## I79_012448 Triosephosphate isomerase, Cricetulus griseus

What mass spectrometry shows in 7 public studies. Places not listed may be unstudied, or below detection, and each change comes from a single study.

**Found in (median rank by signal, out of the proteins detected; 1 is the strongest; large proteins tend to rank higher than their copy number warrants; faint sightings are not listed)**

* CHO-K1 cells | no. 180 of 3000 (5 studies, 120 to 670)
* CHO-K1GS cells | no. 960 of 4700 (1 study)

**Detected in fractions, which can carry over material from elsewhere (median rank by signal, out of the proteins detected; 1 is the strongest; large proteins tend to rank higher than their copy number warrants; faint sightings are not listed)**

* CHO cells, culture medium | no. 97 of 1400 (1 study)
* CHO cells, subcellular fractions pooled | no. 360 of 4600 (1 study)